OSJNBa0064D20.9 (OSJNBa0064D20.9 protein) in Oryza sativa

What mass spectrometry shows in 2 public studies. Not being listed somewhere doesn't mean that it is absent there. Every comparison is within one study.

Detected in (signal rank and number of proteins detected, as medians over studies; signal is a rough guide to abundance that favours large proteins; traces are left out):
• shoot  rank 2100 of 4300 (1 study)
• shoot (Oryza sativa with Rhizoctonia solani)  rank 2200 of 4300 (1 study)
• leaf  rank 5600 of 10000 (1 study)